RPS3A – Small ribosomal subunit protein eS1, Ovis aries [A0A6P3EHM4]

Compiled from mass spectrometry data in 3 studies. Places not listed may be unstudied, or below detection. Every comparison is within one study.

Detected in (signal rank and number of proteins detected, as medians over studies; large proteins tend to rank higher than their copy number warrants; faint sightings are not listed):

liver | no. 320 of 4800 (1 study)
lymphatic muscle cells | no. 260 of 770 (1 study)

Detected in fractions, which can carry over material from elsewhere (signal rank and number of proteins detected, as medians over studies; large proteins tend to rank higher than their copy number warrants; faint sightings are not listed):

amniotic epithelial cells, culture medium | no. 360 of 2400 (1 study)